## USP7 – Ubiquitin carboxyl-terminal hydrolase 7, Macaca mulatta [F6S6E3]

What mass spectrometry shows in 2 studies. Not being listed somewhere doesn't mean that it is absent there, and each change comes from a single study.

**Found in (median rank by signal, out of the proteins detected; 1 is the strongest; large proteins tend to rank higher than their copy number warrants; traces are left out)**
femoral vein | no. 360 of 3300 (1 study)
femoral artery | no. 920 of 3500 (1 study)
pituitary gland | no. 1300 of 7200 (1 study)
thymus | no. 1300 of 6800 (1 study)
supramarginal gyrus | no. 1400 of 6200 (1 study)
seminal plasma | no. 740 of 1600 (1 study)
superior temporal gyrus | no. 1500 of 6000 (1 study)
spleen | no. 1600 of 6400 (1 study)
cecum | no. 1700 of 6500 (1 study)
fallopian tube | no. 1700 of 6400 (1 study)
hippocampus | no. 1600 of 5800 (1 study)
uterus | no. 1500 of 4800 (1 study)
frontal pole | no. 1800 of 6000 (1 study)
lung | no. 2000 of 6200 (1 study)
skin of back | no. 1900 of 5300 (1 study)
thyroid gland | no. 1800 of 5000 (1 study)
ovary | no. 1800 of 4400 (1 study)
ileocecum | no. 2000 of 5300 (1 study)
hypothalamus | no. 2200 of 6100 (1 study)
adrenal gland | no. 2400 of 7100 (1 study)
aortic arch | no. 2000 of 4800 (1 study)
kidney | no. 2300 of 5900 (1 study)
duodenum | no. 2300 of 5900 (1 study)
facial skin | no. 1900 of 3400 (1 study)
carotid artery | no. 2300 of 4500 (1 study)
pancreas | no. 2600 of 5300 (1 study)
stomach | no. 3000 of 6600 (1 study)
liver | no. 2900 of 4900 (1 study)